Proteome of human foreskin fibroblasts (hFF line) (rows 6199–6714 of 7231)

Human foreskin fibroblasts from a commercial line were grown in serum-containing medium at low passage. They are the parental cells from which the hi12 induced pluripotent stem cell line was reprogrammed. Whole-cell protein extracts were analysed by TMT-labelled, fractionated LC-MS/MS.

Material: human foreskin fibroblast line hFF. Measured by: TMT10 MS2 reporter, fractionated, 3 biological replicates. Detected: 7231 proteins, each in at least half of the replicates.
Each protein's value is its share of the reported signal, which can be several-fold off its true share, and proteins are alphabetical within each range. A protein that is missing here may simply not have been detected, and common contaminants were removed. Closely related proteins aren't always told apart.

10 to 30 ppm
symbol	description
ADNP2	Activity-dependent neuroprotector homeobox protein 2
AGGF1	Angiogenic factor with G patch and FHA domains 1
ALPK2	Alpha-protein kinase 2
AMBRA1	Activating molecule in BECN1-regulated autophagy protein 1
ANKRD40	Ankyrin repeat domain-containing protein 40
AP1M2	AP-1 complex subunit mu-2
ASCC2	Activating signal cointegrator 1 complex subunit 2
ATN1	Atrophin-1
ATXN1L	Ataxin-1-like
AZGP1	Zinc-alpha-2-glycoprotein
BRIP1	Fanconi anemia group J protein
CCDC71	Coiled-coil domain-containing protein 71
CCDC92	Coiled-coil domain-containing protein 92
CEBPB	CCAAT/enhancer-binding protein beta
CHKA	Choline kinase alpha
CLASRP	CLK4-associating serine/arginine rich protein
CMC2	COX assembly mitochondrial protein 2 homolog
CYSTM1	Cysteine-rich and transmembrane domain-containing protein 1
DCLK2	Serine/threonine-protein kinase DCLK2
DEF6	Differentially expressed in FDCP 6 homolog
EED	Polycomb protein EED
ETNK1	Ethanolamine kinase 1
EXOSC3	Exosome complex component RRP40
FAM171A1	Protein FAM171A1
FANCA	Fanconi anemia group A protein
FBXO21	F-box only protein 21
FBXW11	F-box/WD repeat-containing protein 11
FGFR1OP2	FGFR1 oncogene partner 2
FREM2	FRAS1-related extracellular matrix protein 2
FTSJ1	tRNA (cytidine(32)/guanosine(34)-2'-O)-methyltransferase
GALNT10	Polypeptide N-acetylgalactosaminyltransferase 10
GALNT5	Polypeptide N-acetylgalactosaminyltransferase 5
GDE1	Glycerophosphodiester phosphodiesterase 1
GEMIN6	Gem-associated protein 6
GFOD2	Glucose-fructose oxidoreductase domain-containing protein 2
GNAO1	Guanine nucleotide-binding protein G(o) subunit alpha
GPC6	Glypican-6
GTF3C6	General transcription factor 3C polypeptide 6
HAX1	HCLS1-associated protein X-1
HJURP	Holliday junction recognition protein
HSDL1	Inactive hydroxysteroid dehydrogenase-like protein 1
ICE2	Little elongation complex subunit 2
IFRD1	Interferon-related developmental regulator 1
IFT20	Intraflagellar transport protein 20 homolog
ING2	Inhibitor of growth protein 2
JAGN1	Protein jagunal homolog 1
KAT6B	Histone acetyltransferase KAT6B
MEX3D	RNA-binding protein MEX3D
MLLT3	Protein AF-9
MNT	Max-binding protein MNT
MRGPRF	Mas-related G-protein coupled receptor member F
MTARC2	Mitochondrial amidoxime reducing component 2
MTMR3	Phosphatidylinositol-3,5-bisphosphate 3-phosphatase MTMR3
NOA1	Nitric oxide-associated protein 1
NOL4L/NOL4	Nucleolar protein 4-like
PCDHGA10/PCDHGA11	Protocadherin gamma-A10
PDK3	[Pyruvate dehydrogenase (acetyl-transferring)] kinase isozyme 3, mitochondrial
PELI1	E3 ubiquitin-protein ligase pellino homolog 1
POLE2	DNA polymerase epsilon subunit 2
POLR2I	DNA-directed RNA polymerase II subunit RPB9
POLR3H	DNA-directed RNA polymerase III subunit RPC8
PRKCB	Protein kinase C beta type
PRR14L	Protein PRR14L
PTAR1	Protein prenyltransferase alpha subunit repeat-containing protein 1
PTCD2	Pentatricopeptide repeat-containing protein 2, mitochondrial
PTPRA	Receptor-type tyrosine-protein phosphatase alpha
RNF141	RING finger protein 141
RNF34	E3 ubiquitin-protein ligase RNF34
RP9	Retinitis pigmentosa 9 protein
SARAF	Store-operated calcium entry-associated regulatory factor
SEL1L3	Protein sel-1 homolog 3
SFT2D3	Vesicle transport protein SFT2C
SGF29	SAGA-associated factor 29
SLC9A6	Sodium/hydrogen exchanger 6
SMIM12	Small integral membrane protein 12
SNTA1	Alpha-1-syntrophin
STK35	Serine/threonine-protein kinase 35
SUV39H2	Histone-lysine N-methyltransferase SUV39H2
TBCEL	Tubulin-specific chaperone cofactor E-like protein
TMEM179B	Transmembrane protein 179B
TOMM6	Mitochondrial import receptor subunit TOM6 homolog
TPRKB	EKC/KEOPS complex subunit TPRKB
TRIM38	E3 ubiquitin-protein ligase TRIM38
TRMT44	Probable tRNA (uracil-O(2)-)-methyltransferase
TSTD2	Thiosulfate sulfurtransferase/rhodanese-like domain-containing protein 2
VPS13A	Intermembrane lipid transfer protein VPS13A
WWP1	NEDD4-like E3 ubiquitin-protein ligase WWP1
XXYLT1	Xyloside xylosyltransferase 1
YEATS2	YEATS domain-containing protein 2
ZBTB33	Transcriptional regulator Kaiso
ZFAND3	AN1-type zinc finger protein 3
ZFAND5	AN1-type zinc finger protein 5
ZMYND11	Zinc finger MYND domain-containing protein 11
ZNF346	Zinc finger protein 346
ZNF362	Zinc finger protein 362
ZNF384	Zinc finger protein 384
ZNF544	Zinc finger protein 544
ZNRD2	Protein ZNRD2
ZRSR2/ZRSR2P1	U2 small nuclear ribonucleoprotein auxiliary factor 35 kDa subunit-related protein 2

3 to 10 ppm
gene	protein
A0A1P0AZG4	
ABCC10	ATP-binding cassette sub-family C member 10
ACADS	Short-chain specific acyl-CoA dehydrogenase, mitochondrial
ACBD7	Acyl-CoA-binding domain-containing protein 7
ACD	Adrenocortical dysplasia protein homolog
ADGRE5	Adhesion G protein-coupled receptor E5
AEBP2	Zinc finger protein AEBP2
AFG2B	ATPase family gene 2 protein homolog B
AFM	Afamin
AGPAT4	1-acyl-sn-glycerol-3-phosphate acyltransferase delta
AHCYL2	Adenosylhomocysteinase 3
AKAP10	A-kinase anchor protein 10, mitochondrial
AKIRIN1/AKIRIN2	Akirin-1
ALG11	GDP-Man:Man(3)GlcNAc(2)-PP-Dol alpha-1,2-mannosyltransferase
ANGEL2	Protein angel homolog 2
ANKRD16	Ankyrin repeat domain-containing protein 16
AP5B1	AP-5 complex subunit beta-1
AP5M1	AP-5 complex subunit mu-1
AP5Z1	AP-5 complex subunit zeta-1
APOD	Apolipoprotein D
ARHGAP42	Rho GTPase-activating protein 42
ARHGEF10L	Rho guanine nucleotide exchange factor 10-like protein
ARHGEF5	Rho guanine nucleotide exchange factor 5
ARRB1	Beta-arrestin-1
ASB1	Ankyrin repeat and SOCS box protein 1
ATAD5	ATPase family AAA domain-containing protein 5
ATRIP	ATR-interacting protein
ATXN7L3B	Ataxin-7-like protein 3B
BACC1	BPTF-associated chromatin complex component 1
BAG4	BAG family molecular chaperone regulator 4
BAK1	Bcl-2 homologous antagonist/killer
BBS4	BBSome complex member BBS4
BLTP1	Bridge-like lipid transfer protein family member 1
BRD9	Bromodomain-containing protein 9
BRMS1	Breast cancer metastasis-suppressor 1
C11orf96	Uncharacterized protein C11orf96
C14orf119	Uncharacterized protein C14orf119
C1orf50	Uncharacterized protein C1orf50
CABLES1	CDK5 and ABL1 enzyme substrate 1
CACNA2D2	Voltage-dependent calcium channel subunit alpha-2/delta-2
CADPS	Calcium-dependent secretion activator 1
CALB2	Calretinin
CAMKK2	Calcium/calmodulin-dependent protein kinase kinase 2
CAMKMT	Calmodulin-lysine N-methyltransferase
CASP8AP2	CASP8-associated protein 2
CBX8	Chromobox protein homolog 8
CCDC117	Coiled-coil domain-containing protein 117
CCDC120	Coiled-coil domain-containing protein 120
CCDC138	Coiled-coil domain-containing protein 138
CCNDBP1	Cyclin-D1-binding protein 1
CCNL2	Cyclin-L2
CDCA5	Sororin
CDCA7	Cell division cycle-associated protein 7
CDK8/CDK19	Cyclin-dependent kinase 8
CDKN1B	Cyclin-dependent kinase inhibitor 1B
CDO1	Cysteine dioxygenase type 1
CDR2L	Cerebellar degeneration-related protein 2-like
CEP152	Centrosomal protein of 152 kDa
CHCHD5	Coiled-coil-helix-coiled-coil-helix domain-containing protein 5
CHD6	Chromodomain-helicase-DNA-binding protein 6
CHFR	E3 ubiquitin-protein ligase CHFR
CHPF	Chondroitin sulfate synthase 2
CHURC1	Protein Churchill
CIAO2B	Cytosolic iron-sulfur assembly component 2B
CIBAR1	CBY1-interacting BAR domain-containing protein 1
CLCN5	H(+)/Cl(-) exchange transporter 5
CLEC3B	Tetranectin
CLGN	Calmegin
CLSPN	Claspin
COL4A5	Collagen alpha-5(IV) chain
COLGALT2	Procollagen galactosyltransferase 2
COP1	E3 ubiquitin-protein ligase COP1
CORO2A	Coronin-2A
COX19	Cytochrome c oxidase assembly protein COX19
COX7B	Cytochrome c oxidase subunit 7B, mitochondrial
CPAP	Centrosomal P4.1-associated protein
CPE	Carboxypeptidase E
CREB1	Cyclic AMP-responsive element-binding protein 1
CSPP1	Centrosome and spindle pole-associated protein 1
CTDSP2	Carboxy-terminal domain RNA polymerase II polypeptide A small phosphatase 2
CTSV	Cathepsin L2
CYFIP2	Cytoplasmic FMR1-interacting protein 2
DAAM2	Disheveled-associated activator of morphogenesis 2
DAB1	Disabled homolog 1
DALRD3	DALR anticodon-binding domain-containing protein 3
DCP2	m7GpppN-mRNA hydrolase
DDX12P	Putative ATP-dependent DNA helicase DDX12
DENND5B	DENN domain-containing protein 5B
DERPC	Decreased expression in renal and prostate cancer protein
DES	Desmin
DHRS13	Dehydrogenase/reductase SDR family member 13
DLG3	Disks large homolog 3
DMTF1	Cyclin-D-binding Myb-like transcription factor 1
DNAJA4	DnaJ homolog subfamily A member 4
DNAJC15	DnaJ homolog subfamily C member 15
DNAL1	Dynein axonemal light chain 1
DNASE1L1	Deoxyribonuclease-1-like 1
DNLZ	DNL-type zinc finger protein
DTNB	Dystrobrevin beta
EDEM3	ER degradation-enhancing alpha-mannosidase-like protein 3
EDRF1	Erythroid differentiation-related factor 1
EEF1AKMT1	EEF1A lysine methyltransferase 1
EEF1AKMT4/EEF1AKMT4-ECE2	EEF1A lysine methyltransferase 4
EEPD1	Endonuclease/exonuclease/phosphatase family domain-containing protein 1
EFNB1	Ephrin-B1
EIF1AD	Probable RNA-binding protein EIF1AD
EIF2AK3	Eukaryotic translation initiation factor 2-alpha kinase 3
ELP6	Elongator complex protein 6
EMC6	ER membrane protein complex subunit 6
ENDOG	Endonuclease G, mitochondrial
ENPP4	Bis(5'-adenosyl)-triphosphatase ENPP4
ENY2	Transcription and mRNA export factor ENY2
ERG28	Ergosterol biosynthetic protein 28 homolog
ERVK3-1	Endogenous retrovirus group K3 member 1
ESPL1	Separin
EVI5L	EVI5-like protein
EXOC6	Exocyst complex component 6
FAAP100	Fanconi anemia core complex-associated protein 100
FAM193B	Protein FAM193B
FAM204A	Protein FAM204A
FAM32A	Protein FAM32A
FAU	Ubiquitin-like FUBI-ribosomal protein eS30 fusion protein
FBXL12	F-box/LRR-repeat protein 12
FBXW8	F-box/WD repeat-containing protein 8
FEM1B	Protein fem-1 homolog B
FEZ2	Fasciculation and elongation protein zeta-2
FNTB	Protein farnesyltransferase subunit beta
FPGT/TNNI3K	Fucose-1-phosphate guanylyltransferase
FSAF1	40S small subunit processome assembly factor 1
FUCA2	Plasma alpha-L-fucosidase
FZD2	Frizzled-2
FZD6	Frizzled-6
FZR1	Fizzy-related protein homolog
GARRE1	Granule associated Rac and RHOG effector protein 1
GATC	Glutamyl-tRNA(Gln) amidotransferase subunit C, mitochondrial
GDPD1	Lysophospholipase D GDPD1
GEN1	Flap endonuclease GEN homolog 1
GGT7	Glutathione hydrolase 7
GIPC2	PDZ domain-containing protein GIPC2
GLRX	Glutaredoxin-1
GMPR	GMP reductase 1
GPATCH11	G patch domain-containing protein 11
GPATCH2	G patch domain-containing protein 2
GPN3	GPN-loop GTPase 3
GPRC5B	G-protein coupled receptor family C group 5 member B
GPRIN1	G protein-regulated inducer of neurite outgrowth 1
GRIP1	Glutamate receptor-interacting protein 1
GSTM4	Glutathione S-transferase Mu 4
GTPBP3	5-taurinomethyluridine-[tRNA] synthase subunit GTPB3, mitochondrial
H7C0C1	ATP synthase peripheral stalk subunit OSCP, mitochondrial
HACD1	Very-long-chain (3R)-3-hydroxyacyl-CoA dehydratase 1
HAPLN3	Hyaluronan and proteoglycan link protein 3
HAUS2	HAUS augmin-like complex subunit 2
HAUS8	HAUS augmin-like complex subunit 8
HDAC3	Histone deacetylase 3
HIC2	Hypermethylated in cancer 2 protein
HIRA	Protein HIRA
HMCES	Abasic site processing protein HMCES
HOXB7	Homeobox protein Hox-B7
HSCB	Iron-sulfur cluster co-chaperone protein HscB
HTRA2	Serine protease HTRA2, mitochondrial
ICA1	Islet cell autoantigen 1
IFI30	Gamma-interferon-inducible lysosomal thiol reductase
IFRD2	Interferon-related developmental regulator 2
IFT57	Intraflagellar transport protein 57 homolog
IGSF3	Immunoglobulin superfamily member 3
IL13RA1	Interleukin-13 receptor subunit alpha-1
IQCB1	IQ calmodulin-binding motif-containing protein 1
IRAG1	Inositol 1,4,5-triphosphate receptor associated 1
IRF6	Interferon regulatory factor 6
ITPRID2	Protein ITPRID2
JADE3	Protein Jade-3
KANSL1	KAT8 regulatory NSL complex subunit 1
KATNAL1	Katanin p60 ATPase-containing subunit A-like 1
KAZN	Kazrin
KCNAB2	Voltage-gated potassium channel subunit beta-2
KDM4B	Lysine-specific demethylase 4B
KDM6A	Lysine-specific demethylase 6A
KHNYN	Protein KHNYN
KLC1	Kinesin light chain 1
KLHL26	Kelch-like protein 26
KLHL7	Kelch-like protein 7
KRT20	Keratin, type I cytoskeletal 20
LARP1B	La-related protein 1B
LIAT1	Protein LIAT1
LPCAT4	Lysophospholipid acyltransferase LPCAT4
LRATD2	Protein LRATD2
LSM7	U6 snRNA-associated Sm-like protein LSm7
LTBP3	Latent-transforming growth factor beta-binding protein 3
LTO1	Protein LTO1 homolog
LYSMD1	LysM and putative peptidoglycan-binding domain-containing protein 1
LYZ	Lysozyme C
MAB21L1	Putative nucleotidyltransferase MAB21L1
MAD2L2	Mitotic spindle assembly checkpoint protein MAD2B
MADD	MAP kinase-activating death domain protein
MAF1	Repressor of RNA polymerase III transcription MAF1 homolog
MAML1	Mastermind-like protein 1
MAOA	Amine oxidase [flavin-containing] A
MAP3K2	Mitogen-activated protein kinase kinase kinase 2
MAPK8IP3	C-Jun-amino-terminal kinase-interacting protein 3
MAPKAP1	Target of rapamycin complex 2 subunit MAPKAP1
MAST2	Microtubule-associated serine/threonine-protein kinase 2
MCC	Colorectal mutant cancer protein
MCL1	Induced myeloid leukemia cell differentiation protein Mcl-1
MED7	Mediator of RNA polymerase II transcription subunit 7
MEGF8	Multiple epidermal growth factor-like domains protein 8
MEX3B	RNA-binding protein MEX3B
MEX3C	RNA-binding E3 ubiquitin-protein ligase MEX3C
MFHAS1	Malignant fibrous histiocytoma-amplified sequence 1
MFSD10	Major facilitator superfamily domain-containing protein 10
MICU3	Calcium uptake protein 3, mitochondrial
MIGA2	Mitoguardin 2
MIPOL1	Mirror-image polydactyly gene 1 protein
MLF1	Myeloid leukemia factor 1
MMAA	Methylmalonic aciduria type A protein, mitochondrial
MPP7	MAGUK p55 subfamily member 7
MRFAP1	MORF4 family-associated protein 1
MRPL14	Large ribosomal subunit protein uL14m
MRPL42	Large ribosomal subunit protein mL42
MRPL55	Large ribosomal subunit protein mL55
MRPS14	Small ribosomal subunit protein uS14m
MRPS24	Small ribosomal subunit protein uS3m
MSL1	Male-specific lethal 1 homolog
MSL2	E3 ubiquitin-protein ligase MSL2
MST1R	Macrophage-stimulating protein receptor
MTFMT	Methionyl-tRNA formyltransferase, mitochondrial
MTG2	Mitochondrial ribosome-associated GTPase 2
MTNAP1	Mitochondrial nucleoid-associated protein 1
NAB1	NGFI-A-binding protein 1
NBEA	Neurobeachin
NBEAL2	Neurobeachin-like protein 2
NCKAP5L	Nck-associated protein 5-like
NDEL1	Nuclear distribution protein nudE-like 1
NDFIP1	NEDD4 family-interacting protein 1
NEFL	Neurofilament light polypeptide
NFE2L1	Endoplasmic reticulum membrane sensor NFE2L1
NINL	Ninein-like protein
NMNAT1	Nicotinamide/nicotinic acid mononucleotide adenylyltransferase 1
NOCT	Nocturnin
NOL12	Nucleolar protein 12
NOMO1	BOS complex subunit NOMO1
NRAS	GTPase NRas
NT5C3B	7-methylguanosine phosphate-specific 5'-nucleotidase
NT5DC3	5'-nucleotidase domain-containing protein 3
NTHL1	Endonuclease III-like protein 1
NUP42	Nucleoporin NUP42
ORAI1	Calcium release-activated calcium channel protein 1
OSCP1	Protein OSCP1
PABIR1	PPP2R1A-PPP2R2A-interacting phosphatase regulator 1
PANK1	Pantothenate kinase 1
PANK3	Pantothenate kinase 3
PARL	Presenilin-associated rhomboid-like protein, mitochondrial
PCBP4	Poly(rC)-binding protein 4
PCDHGB4	Protocadherin gamma-B4
PDGFRA	Platelet-derived growth factor receptor alpha
PDK2	[Pyruvate dehydrogenase (acetyl-transferring)] kinase isozyme 2, mitochondrial
PEX10	Peroxisome biogenesis factor 10
PEX13	Peroxisomal membrane protein PEX13
PHYHIPL/PHYHIP	Phytanoyl-CoA hydroxylase-interacting protein-like
PIAS4	E3 SUMO-protein ligase PIAS4
PIGA	Phosphatidylinositol N-acetylglucosaminyltransferase subunit A
PKMYT1	Membrane-associated tyrosine- and threonine-specific cdc2-inhibitory kinase
PLCD3	1-phosphatidylinositol 4,5-bisphosphate phosphodiesterase delta-3
PLCH1	1-phosphatidylinositol 4,5-bisphosphate phosphodiesterase eta-1
PLEKHA4	Pleckstrin homology domain-containing family A member 4
PLEKHG2	Pleckstrin homology domain-containing family G member 2
PLEKHG4B	Pleckstrin homology domain-containing family G member 4B
PMF1	Polyamine-modulated factor 1
PNMA8A	Paraneoplastic antigen-like protein 8A
POLE4	DNA polymerase epsilon subunit 4
POLR2K	DNA-directed RNA polymerases I, II, and III subunit RPABC4
PON2	Serum paraoxonase/arylesterase 2
POU2F1	POU domain, class 2, transcription factor 1
PPFIBP2	Liprin-beta-2
PPP1R14B	Protein phosphatase 1 regulatory subunit 14B
PPP1R35	Protein phosphatase 1 regulatory subunit 35
PREX1	Phosphatidylinositol 3,4,5-trisphosphate-dependent Rac exchanger 1 protein
PRKCQ	Protein kinase C theta type
PROCR	Endothelial protein C receptor
PSMG3	Proteasome assembly chaperone 3
PSRC1	Proline and serine rich coiled-coil 1
PTOV1	Prostate tumor-overexpressed gene 1 protein
PTRH1	Peptidyl-tRNA hydrolase
PUDP	Pseudouridine-5'-phosphatase
PWWP3A	PWWP domain-containing DNA repair factor 3A
PXDC1	PX domain-containing protein 1
PYGM	Glycogen phosphorylase, muscle form
PYURF	Protein preY, mitochondrial
R3HDM2	R3H domain-containing protein 2
RAB20	Ras-related protein Rab-20
RAB25	Ras-related protein Rab-25
RAB3IL1	Guanine nucleotide exchange factor for Rab-3A
RAD51	DNA repair protein RAD51 homolog 1
RASGRP2	RAS guanyl-releasing protein 2
RASSF1	Ras association domain-containing protein 1
RBFA	Putative ribosome-binding factor A, mitochondrial
RECQL4	ATP-dependent DNA helicase Q4
REST	RE1-silencing transcription factor
RFX5	DNA-binding protein RFX5
RING1	E3 ubiquitin-protein ligase RING1
RMND5B	E3 ubiquitin-protein transferase RMND5B
RNF10	E3 ubiquitin-protein ligase RNF10
RNF13	E3 ubiquitin-protein ligase RNF13
ROGDI	Protein rogdi homolog
RREB1	Ras-responsive element-binding protein 1
RSPRY1	RING finger and SPRY domain-containing protein 1
RUNX1T1/CBFA2T3	Protein CBFA2T1
SAPCD2	Suppressor APC domain-containing protein 2
SBF2	Myotubularin-related protein 13
SCARB1	Scavenger receptor class B member 1
SCFD2	Sec1 family domain-containing protein 2
SDC2	Syndecan-2
SEMA6A	Semaphorin-6A
SESN2	Sestrin-2
SFRP1	Secreted frizzled-related protein 1
SFXN2	Sideroflexin-2
SHPRH	E3 ubiquitin-protein ligase SHPRH
SIK2	Serine/threonine-protein kinase SIK2
SIX4	Homeobox protein SIX4
SKP2	S-phase kinase-associated protein 2
SLC15A4	Solute carrier family 15 member 4
SLC20A2	Sodium-dependent phosphate transporter 2
SLC25A29	Mitochondrial basic amino acids transporter
SLC5A6	Sodium-dependent multivitamin transporter
SLC7A11	Cystine/glutamate transporter
SLC7A6OS	Probable RNA polymerase II nuclear localization protein SLC7A6OS
SMG5	Nonsense-mediated mRNA decay factor SMG5
SMPD2	Sphingomyelin phosphodiesterase 2
SNAPC1	snRNA-activating protein complex subunit 1
SORBS2	Sorbin and SH3 domain-containing protein 2
SPA17	Sperm surface protein Sp17
SPIRE1	Protein spire homolog 1
SPRY4	Protein sprouty homolog 4
ST7	Suppressor of tumorigenicity 7 protein
STING1	Stimulator of interferon genes protein
STK11IP	Serine/threonine-protein kinase 11-interacting protein
STON2	Stonin-2
STX10	Syntaxin-10
STX16	Syntaxin-16
TAB3	TGF-beta-activated kinase 1 and MAP3K7-binding protein 3
TAF2	Transcription initiation factor TFIID subunit 2
TAF5	Transcription initiation factor TFIID subunit 5
TAF8	Transcription initiation factor TFIID subunit 8
TBC1D10A	TBC1 domain family member 10A
TBC1D16	TBC1 domain family member 16
TCF7L2	Transcription factor 7-like 2
TDP2	Tyrosyl-DNA phosphodiesterase 2
TEFM	Transcription elongation factor, mitochondrial
TEK	Angiopoietin-1 receptor
TEP1	Telomerase protein component 1
TFB1M	Dimethyladenosine transferase 1, mitochondrial
TFDP2	Transcription factor Dp-2
TFPI	Tissue factor pathway inhibitor
TGIF1	Homeobox protein TGIF1
THAP12	52 kDa repressor of the inhibitor of the protein kinase
THUMPD2	U6 snRNA (guanine-N(2))-methyltransferase THUMPD2
TIMP1	Metalloproteinase inhibitor 1
TK2	Thymidine kinase 2, mitochondrial
TLCD3A	TLC domain-containing protein 3A
TMEM161A	Transmembrane protein 161A
TMEM165	Putative divalent cation/proton antiporter TMEM165
TMEM231	Transmembrane protein 231
TMEM9	Proton-transporting V-type ATPase complex assembly regulator TMEM9
TNFRSF10A	Tumor necrosis factor receptor superfamily member 10A
TOM1L1	TOM1-like protein 1
TP53	Cellular tumor antigen p53
TP53I11	Tumor protein p53-inducible protein 11
TPPP3	Tubulin polymerization-promoting protein family member 3
TRAPPC6A	Trafficking protein particle complex subunit 6A
TRIM11	E3 ubiquitin-protein ligase TRIM11
TRIM13	E3 ubiquitin-protein ligase TRIM13
TRIM47	E3 ubiquitin-protein ligase TRIM47
TRNAU1AP	tRNA selenocysteine 1-associated protein 1
TSEN2	tRNA-splicing endonuclease subunit Sen2
TUBGCP6	Gamma-tubulin complex component 6
TULP3	Tubby-related protein 3
UBE3B	Ubiquitin-protein ligase E3B
UBIAD1	UbiA prenyltransferase domain-containing protein 1
UBN2	Ubinuclein-2
ULK3	Serine/threonine-protein kinase ULK3
UMAD1	UBAP1-MVB12-associated (UMA)-domain containing protein 1
USP37	Ubiquitin carboxyl-terminal hydrolase 37
VPS13B	Intermembrane lipid transfer protein VPS13B
VPS37B	Vacuolar protein sorting-associated protein 37B
VWF	von Willebrand factor
WASF3	Actin-binding protein WASF3
WDR35	WD repeat-containing protein 35
WDR4	tRNA (guanine-N(7)-)-methyltransferase non-catalytic subunit WDR4
WDR76	WD repeat-containing protein 76
WDTC1	WD and tetratricopeptide repeats protein 1
WNT3	Proto-oncogene Wnt-3
XPR1	Solute carrier family 53 member 1
YAF2	YY1-associated factor 2
YBEY	Endoribonuclease YbeY
YOD1	Ubiquitin thioesterase OTU1
ZBTB2	Zinc finger and BTB domain-containing protein 2
ZBTB44	Zinc finger and BTB domain-containing protein 44
ZBTB48	Zinc finger and BTB domain-containing protein 48
ZBTB9	Zinc finger and BTB domain-containing protein 9
ZCRB1	Zinc finger CCHC-type and RNA-binding motif-containing protein 1
ZDBF2	DBF4-type zinc finger-containing protein 2
ZFP64	Zinc finger protein 64
ZFP91	E3 ubiquitin-protein ligase ZFP91
ZMYM1	Zinc finger MYM-type protein 1
ZNF22	Zinc finger protein 22
ZNF24	Zinc finger protein 24
ZNF316	Zinc finger protein 316
ZNF385A	Zinc finger protein 385A
ZNF503	Zinc finger protein 503
ZNF593	Zinc finger protein 593
ZNF616	Zinc finger protein 616
ZNF629	Zinc finger protein 629
ZNF768	Zinc finger protein 768
ZNF8	Zinc finger protein 8
ZNF800	Zinc finger protein 800
ZNF93	Zinc finger protein 93
ZNHIT2	Zinc finger HIT domain-containing protein 2